**Canis lupus DDX3X DEAD-box helicase 3 X-linked**

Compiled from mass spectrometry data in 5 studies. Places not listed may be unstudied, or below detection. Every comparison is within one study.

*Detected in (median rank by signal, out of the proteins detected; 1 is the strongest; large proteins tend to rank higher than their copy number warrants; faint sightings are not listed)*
- MDCK cells (Canis lupus familiaris with Influenza A virus) | rank 93 of 1300 (1 study)
- SI-6 cells (Canis lupus familiaris with Influenza A virus) | rank 94 of 1300 (1 study)
- mammary tumor | rank 310 of 2000 (1 study)
- endothelial colony-forming cells | rank 720 of 7200 (1 study)

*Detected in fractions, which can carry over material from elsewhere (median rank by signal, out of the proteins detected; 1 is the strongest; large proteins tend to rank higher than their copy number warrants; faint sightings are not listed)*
- dog uterine stromal cells, extracellular vesicles | rank 370 of 2200 (1 study)
- jejunum, mucus | rank 520 of 3500 (1 study)
- duodenum, mucus | rank 590 of 3300 (1 study)
- ileum, mucus | rank 620 of 3100 (1 study)
- distal colon, mucus | rank 890 of 3600 (1 study)
- proximal colon, mucus | rank 900 of 3200 (1 study)